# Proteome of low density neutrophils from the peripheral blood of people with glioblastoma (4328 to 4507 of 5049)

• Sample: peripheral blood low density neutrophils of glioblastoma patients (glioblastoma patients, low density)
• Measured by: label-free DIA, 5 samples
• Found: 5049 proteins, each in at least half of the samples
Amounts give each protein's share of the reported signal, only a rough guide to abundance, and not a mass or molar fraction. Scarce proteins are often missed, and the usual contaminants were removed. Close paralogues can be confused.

IPO13 (Importin-13) [O94829]: 2.3 ppm; FAM151B (Protein FAM151B) [Q6UXP7]: 2.3 ppm; ATG9A (Autophagy-related protein 9A) [Q7Z3C6]: 2.3 ppm; AP4E1 (AP-4 complex subunit epsilon-1) [Q9UPM8]: 2.3 ppm; TMEM97 (Sigma intracellular receptor 2) [Q5BJF2]: 2.3 ppm; DNAH8 (Dynein axonemal heavy chain 8) [Q96JB1]: 2.3 ppm, found in 4 of 5; ALPK1 (Alpha-protein kinase 1) [Q96QP1]: 2.3 ppm; DHRSX (Polyprenol dehydrogenase) [Q8N5I4]: 2.3 ppm, found in 4 of 5; SPECC1 (Cytospin-B) [Q5M775]: 2.3 ppm; CDK9 (Cyclin-dependent kinase 9) [P50750]: 2.3 ppm; RBM38 (RNA-binding protein 38) [Q9H0Z9]: 2.2 ppm; AATK (Serine/threonine-protein kinase LMTK1) [Q6ZMQ8]: 2.2 ppm; PDE4D (3',5'-cyclic-AMP phosphodiesterase 4D) [Q08499]: 2.2 ppm; ARMC10 (Armadillo repeat-containing protein 10) [Q8N2F6]: 2.2 ppm; UBXN2B (UBX domain-containing protein 2B) [Q14CS0]: 2.2 ppm; ZNF524 (Zinc finger protein 524) [Q96C55]: 2.2 ppm; FBH1 (F-box DNA helicase 1) [Q8NFZ0]: 2.2 ppm, found in 4 of 5; GFM1 (Elongation factor G, mitochondrial) [Q96RP9]: 2.2 ppm; BRIX1 (Ribosome biogenesis protein BRX1 homolog) [Q8TDN6]: 2.2 ppm; RSBN1 (Lysine-specific demethylase 9) [Q5VWQ0]: 2.2 ppm; PUM2 (Pumilio homolog 2) [Q8TB72]: 2.2 ppm.
ACP6 (Lysophosphatidic acid phosphatase type 6) [Q9NPH0]: 2.2 ppm; CEP192 (Centrosomal protein of 192 kDa) [Q8TEP8]: 2.2 ppm; MIDEAS (Mitotic deacetylase-associated SANT domain protein) [Q6PJG2]: 2.2 ppm; CLN3 (Battenin) [Q13286]: 2.2 ppm; TLE1/TLE4 (Transducin-like enhancer protein 1) [Q04724]: 2.2 ppm; CNEP1R1 (Nuclear envelope phosphatase-regulatory subunit 1) [Q8N9A8]: 2.2 ppm; PTGES (Prostaglandin E synthase) [O14684]: 2.2 ppm; CEP120 (Centrosomal protein of 120 kDa) [Q8N960]: 2.2 ppm; ABHD17A (Alpha/beta hydrolase domain-containing protein 17A) [Q96GS6]: 2.2 ppm; GMEB2 (Glucocorticoid modulatory element-binding protein 2) [Q9UKD1]: 2.2 ppm; ARID3B (AT-rich interactive domain-containing protein 3B) [Q8IVW6]: 2.2 ppm, found in 3 of 5; MT-ND1 (NADH-ubiquinone oxidoreductase chain 1) [P03886]: 2.2 ppm; MKRN2 (E3 ubiquitin-protein ligase makorin-2) [Q9H000]: 2.2 ppm; ATXN10 (Ataxin-10) [Q9UBB4]: 2.2 ppm; CEP350 (Centrosome-associated protein 350) [Q5VT06]: 2.2 ppm; SRCAP (Helicase SRCAP) [Q6ZRS2]: 2.2 ppm; UBL4A (Ubiquitin-like protein 4A) [P11441]: 2.2 ppm; FRMD8P1 (Putative FERM domain-containing protein FRMD8P1) [Q9BZ68]: 2.1 ppm; BAK1 (Bcl-2 homologous antagonist/killer) [Q16611]: 2.1 ppm; YTHDC2 (3'-5' RNA helicase YTHDC2) [Q9H6S0]: 2.1 ppm; MBP (Myelin basic protein) [P02686]: 2.1 ppm.
AMT (Aminomethyltransferase, mitochondrial) [P48728]: 2.1 ppm; CDC16 (Cell division cycle protein 16 homolog) [Q13042]: 2.1 ppm; ARID4B (AT-rich interactive domain-containing protein 4B) [Q4LE39]: 2.1 ppm; SPTBN2 (Spectrin beta chain, non-erythrocytic 2) [O15020]: 2.1 ppm, found in 3 of 5; TPST1 (Protein-tyrosine sulfotransferase 1) [O60507]: 2.1 ppm; BDH2 (Dehydrogenase/reductase SDR family member 6) [Q9BUT1]: 2.1 ppm, found in 4 of 5; COA6 (Cytochrome c oxidase assembly factor 6 homolog) [Q5JTJ3]: 2.1 ppm; CHML (Rab proteins geranylgeranyltransferase component A 2) [P26374]: 2.1 ppm; CDC42SE1 (CDC42 small effector protein 1) [Q9NRR8]: 2.1 ppm; RNF24 (RING finger protein 24) [Q9Y225]: 2.1 ppm, found in 4 of 5; THAP11 (THAP domain-containing protein 11) [Q96EK4]: 2.1 ppm; TTC38 (Tetratricopeptide repeat protein 38) [Q5R3I4]: 2.1 ppm; ARFGAP3 (ADP-ribosylation factor GTPase-activating protein 3) [Q9NP61]: 2.1 ppm; APOA4 (Apolipoprotein A-IV) [P06727]: 2.1 ppm, found in 4 of 5; CDC123 (Translation initiation factor eIF2 assembly protein) [O75794]: 2.1 ppm; TBC1D22B (TBC1 domain family member 22B) [Q9NU19]: 2.1 ppm; CLPTM1L (Lipid scramblase CLPTM1L) [Q96KA5]: 2.1 ppm; RELCH (RAB11-binding protein RELCH) [Q9P260]: 2.1 ppm; PPP1CC (Serine/threonine-protein phosphatase PP1-gamma catalytic subunit) [P36873]: 2.1 ppm; NISCH (Nischarin) [Q9Y2I1]: 2.1 ppm; SLC35A4 (SLC35A4 upstream open reading frame protein) [L0R6Q1]: 2.1 ppm.
LRP10 (Low-density lipoprotein receptor-related protein 10) [Q7Z4F1]: 2.1 ppm; COG5 (Conserved oligomeric Golgi complex subunit 5) [Q9UP83]: 2.1 ppm; PRPF39 (Pre-mRNA-processing factor 39) [Q86UA1]: 2.1 ppm; DUSP1 (Dual specificity protein phosphatase 1) [P28562]: 2.1 ppm; IDI1 (Isopentenyl-diphosphate Delta-isomerase 1) [Q13907]: 2.1 ppm; TMEM126A (Transmembrane protein 126A) [Q9H061]: 2.1 ppm, found in 4 of 5; POLDIP2 (Polymerase delta-interacting protein 2) [Q9Y2S7]: 2 ppm; CERS2 (Ceramide synthase 2) [Q96G23]: 2 ppm; MTIF2 (Translation initiation factor IF-2, mitochondrial) [P46199]: 2 ppm; OLAH (S-acyl fatty acid synthase thioesterase, medium chain) [Q9NV23]: 2 ppm, found in 4 of 5; RAB2B (Ras-related protein Rab-2B) [Q8WUD1]: 2 ppm; PGS1 (CDP-diacylglycerol--glycerol-3-phosphate 3-phosphatidyltransferase, mitochondrial) [Q32NB8]: 2 ppm; NSMCE1 (Non-structural maintenance of chromosomes element 1 homolog) [Q8WV22]: 2 ppm; TANC2 (Protein TANC2) [Q9HCD6]: 2 ppm; SLC36A1 (Proton-coupled amino acid transporter 1) [Q7Z2H8]: 2 ppm; C6orf120 (UPF0669 protein C6orf120) [Q7Z4R8]: 2 ppm, found in 4 of 5; DSN1 (Kinetochore-associated protein DSN1 homolog) [Q9H410]: 2 ppm; CYB561A3 (Lysosomal membrane ascorbate-dependent ferrireductase CYB561A3) [Q8NBI2]: 2 ppm; MRPL44 (Large ribosomal subunit protein mL44) [Q9H9J2]: 2 ppm; PDHX (Pyruvate dehydrogenase protein X component, mitochondrial) [O00330]: 2 ppm, found in 3 of 5; GTF3C3 (General transcription factor 3C polypeptide 3) [Q9Y5Q9]: 2 ppm.
BLOC1S3 (Biogenesis of lysosome-related organelles complex 1 subunit 3) [Q6QNY0]: 2 ppm; C2orf49 (Ashwin) [Q9BVC5]: 2 ppm; PIK3R6 (Phosphoinositide 3-kinase regulatory subunit 6) [Q5UE93]: 2 ppm; ARK2N (Protein ARK2N) [Q96B23]: 2 ppm; PSME3IP1 (PSME3-interacting protein) [Q9GZU8]: 2 ppm; DNAJC19 (Mitochondrial import inner membrane translocase subunit TIM14) [Q96DA6]: 2 ppm; LONP2 (Lon protease homolog 2, peroxisomal) [Q86WA8]: 1.9 ppm; AFTPH (Aftiphilin) [Q6ULP2]: 1.9 ppm; PMF1 (Polyamine-modulated factor 1) [Q6P1K2]: 1.9 ppm; ANK2 (Ankyrin-2) [Q01484]: 1.9 ppm; SIGIRR (Single Ig IL-1-related receptor) [Q6IA17]: 1.9 ppm, found in 3 of 5; SIPA1L2 (Signal-induced proliferation-associated 1-like protein 2) [Q9P2F8]: 1.9 ppm; MED8 (Mediator of RNA polymerase II transcription subunit 8) [Q96G25]: 1.9 ppm; MT-CO1 (Cytochrome c oxidase subunit 1) [P00395]: 1.9 ppm; DUS2 (tRNA-dihydrouridine(20) synthase [NAD(P)+]-like) [Q9NX74]: 1.9 ppm; APOBEC3C (DNA dC->dU-editing enzyme APOBEC-3C) [Q9NRW3]: 1.9 ppm; UVRAG (UV radiation resistance-associated gene protein) [Q9P2Y5]: 1.9 ppm; NXT2/NXT1 (NTF2-related export protein 2) [Q9NPJ8]: 1.9 ppm; METTL26 (Methyltransferase-like 26) [Q96S19]: 1.9 ppm; MRPL11 (Large ribosomal subunit protein uL11m) [Q9Y3B7]: 1.9 ppm; TNFSF12/TNFSF13 (Tumor necrosis factor ligand superfamily member 12) [O43508]: 1.9 ppm.
CTDNEP1 (CTD nuclear envelope phosphatase 1) [O95476]: 1.9 ppm; RFC1 (Replication factor C subunit 1) [P35251]: 1.9 ppm; MAIP1 (m-AAA protease-interacting protein 1, mitochondrial) [Q8WWC4]: 1.9 ppm; RBP4 (Retinol-binding protein 4) [P02753]: 1.9 ppm; HBD (Hemoglobin subunit delta) [P02042]: 1.9 ppm, found in 3 of 5; ISOC2 (Isochorismatase domain-containing protein 2) [Q96AB3]: 1.9 ppm; PELI2 (E3 ubiquitin-protein ligase pellino homolog 2) [Q9HAT8]: 1.9 ppm, found in 4 of 5; FAM76B (Protein FAM76B) [Q5HYJ3]: 1.9 ppm; METTL3 (N(6)-adenosine-methyltransferase catalytic subunit METTL3) [Q86U44]: 1.9 ppm; POM121C (Nuclear envelope pore membrane protein POM 121C) [A8CG34]: 1.9 ppm; ABTB1 (Ankyrin repeat and BTB/POZ domain-containing protein 1) [Q969K4]: 1.9 ppm; PLXDC2 (Plexin domain-containing protein 2) [Q6UX71]: 1.9 ppm; APTX (Aprataxin) [Q7Z2E3]: 1.9 ppm; IER3IP1 (Immediate early response 3-interacting protein 1) [Q9Y5U9]: 1.9 ppm; TMEM209 (Transmembrane protein 209) [Q96SK2]: 1.9 ppm; CCNDBP1 (Cyclin-D1-binding protein 1) [O95273]: 1.9 ppm; VEZF1 (Vascular endothelial zinc finger 1) [Q14119]: 1.9 ppm; ZCCHC17 (Zinc finger CCHC domain-containing protein 17) [Q9NP64]: 1.8 ppm; PRXL2A (Peroxiredoxin-like 2A) [Q9BRX8]: 1.8 ppm; RYBP (RING1 and YY1-binding protein) [Q8N488]: 1.8 ppm; VTI1A (Vesicle transport through interaction with t-SNAREs homolog 1A) [Q96AJ9]: 1.8 ppm.
MTX1 (Metaxin-1) [Q13505]: 1.8 ppm; HACE1 (E3 ubiquitin-protein ligase HACE1) [Q8IYU2]: 1.8 ppm; MCRIP1 (Mapk-regulated corepressor-interacting protein 1) [C9JLW8]: 1.8 ppm; HPF1 (Histone PARylation factor 1) [Q9NWY4]: 1.8 ppm; C16orf54 (Transmembrane protein C16orf54) [Q6UWD8]: 1.8 ppm; CNNM3 (Metal transporter CNNM3) [Q8NE01]: 1.8 ppm; ERCC3 (General transcription and DNA repair factor IIH helicase/translocase subunit XPB) [P19447]: 1.8 ppm; H1-3 (Histone H1.3) [P16402]: 1.8 ppm; B3GAT3 (Galactosylgalactosylxylosylprotein 3-beta-glucuronosyltransferase 3) [O94766]: 1.8 ppm; SGTB (Small glutamine-rich tetratricopeptide repeat-containing protein beta) [Q96EQ0]: 1.8 ppm; CHPF2 (Chondroitin sulfate glucuronyltransferase) [Q9P2E5]: 1.8 ppm; RNF2 (E3 ubiquitin-protein ligase RING2) [Q99496]: 1.8 ppm; POGLUT1 (Protein O-glucosyltransferase 1) [Q8NBL1]: 1.8 ppm; RPP30 (Ribonuclease P protein subunit p30) [P78346]: 1.8 ppm; FAM177A1 (Protein FAM177A1) [Q8N128]: 1.8 ppm, found in 4 of 5; C4orf33 (UPF0462 protein C4orf33) [Q8N1A6]: 1.8 ppm; SLC12A2 (Solute carrier family 12 member 2) [P55011]: 1.8 ppm; KCTD10 (BTB/POZ domain-containing adapter for CUL3-mediated RhoA degradation protein 3) [Q9H3F6]: 1.8 ppm; DYNLT3 (Dynein light chain Tctex-type 3) [P51808]: 1.8 ppm; NUP35 (Nucleoporin NUP35) [Q8NFH5]: 1.8 ppm; AFF1 (AF4/FMR2 family member 1) [P51825]: 1.8 ppm.
ELOVL1 (Very long chain fatty acid elongase 1) [Q9BW60]: 1.8 ppm; GNG2 (Guanine nucleotide-binding protein G(I)/G(S)/G(O) subunit gamma-2) [P59768]: 1.8 ppm; SDF2 (Stromal cell-derived factor 2) [Q99470]: 1.7 ppm; MLST8 (Target of rapamycin complex subunit LST8) [Q9BVC4]: 1.7 ppm; MLYCD (Malonyl-CoA decarboxylase, mitochondrial) [O95822]: 1.7 ppm; CNOT6L (CCR4-NOT transcription complex subunit 6-like) [Q96LI5]: 1.7 ppm; SLC35A1 (CMP-sialic acid transporter) [P78382]: 1.7 ppm; NAA80 (N-alpha-acetyltransferase 80) [Q93015]: 1.7 ppm; RSBN1L (Lysine-specific demethylase RSBN1L) [Q6PCB5]: 1.7 ppm; GOPC (Golgi-associated PDZ and coiled-coil motif-containing protein) [Q9HD26]: 1.7 ppm; EIF2B2 (Translation initiation factor eIF2B subunit beta) [P49770]: 1.7 ppm; KATNA1 (Katanin p60 ATPase-containing subunit A1) [O75449]: 1.7 ppm; TMEM38B (Trimeric intracellular cation channel type B) [Q9NVV0]: 1.7 ppm; AK1 (Adenylate kinase isoenzyme 1) [P00568]: 1.7 ppm; SLC15A3 (Solute carrier family 15 member 3) [Q8IY34]: 1.7 ppm; POP1 (Ribonucleases P/MRP protein subunit POP1) [Q99575]: 1.7 ppm; IRS2 (Insulin receptor substrate 2) [Q9Y4H2]: 1.7 ppm, found in 4 of 5; MED16 (Mediator of RNA polymerase II transcription subunit 16) [Q9Y2X0]: 1.7 ppm, found in 4 of 5; GLT1D1 (Glycosyltransferase 1 domain-containing protein 1) [Q96MS3]: 1.7 ppm; AKAP17A (A-kinase anchor protein 17A) [Q02040]: 1.7 ppm; DNAJA3 (DnaJ homolog subfamily A member 3, mitochondrial) [Q96EY1]: 1.7 ppm.
CCDC12 (Coiled-coil domain-containing protein 12) [Q8WUD4]: 1.7 ppm; TYROBP (TYRO protein tyrosine kinase-binding protein) [O43914]: 1.7 ppm; EIF1AD (Probable RNA-binding protein EIF1AD) [Q8N9N8]: 1.7 ppm; PDK1 ([Pyruvate dehydrogenase (acetyl-transferring)] kinase isozyme 1, mitochondrial) [Q15118]: 1.7 ppm; TTC9C (Tetratricopeptide repeat protein 9C) [Q8N5M4]: 1.7 ppm, found in 4 of 5; UBR7 (Putative E3 ubiquitin-protein ligase UBR7) [Q8N806]: 1.7 ppm; LIG1 (DNA ligase 1) [P18858]: 1.7 ppm; STK3 (Serine/threonine-protein kinase 3) [Q13188]: 1.7 ppm; CDK7 (Cyclin-dependent kinase 7) [P50613]: 1.7 ppm; RXRB (Retinoic acid receptor RXR-beta) [P28702]: 1.6 ppm; STAU2 (Double-stranded RNA-binding protein Staufen homolog 2) [Q9NUL3]: 1.6 ppm; STRBP (Spermatid perinuclear RNA-binding protein) [Q96SI9]: 1.6 ppm.